**ACTR1A, Actin related protein 1A, Equus caballus**

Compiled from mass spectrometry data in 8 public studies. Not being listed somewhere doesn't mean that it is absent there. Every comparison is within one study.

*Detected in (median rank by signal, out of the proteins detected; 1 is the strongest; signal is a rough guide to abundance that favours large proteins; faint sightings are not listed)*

myofibroblasts — no. 490 of 3200 (1 study)
right ventricle — no. 870 of 4600 (1 study)
superficial digital flexor tendon — no. 920 of 4600 (1 study)
dental pulp — no. 420 of 880 (1 study)
common digital extensor tendon — no. 880 of 3800 (1 study)
synovial fluid — no. 380 of 670 (1 study)
deep digital flexor tendon — no. 940 of 3900 (1 study)
endometrium — no. 710 of 2000 (1 study)
left atrium — no. 1200 of 3800 (2 studies, 720 to 1700)
right atrium — no. 1300 of 3900 (2 studies, 800 to 1900)
left ventricle — no. 1400 of 3600 (2 studies, 830 to 1900)
articular cartilage — no. 1400 of 3000 (1 study)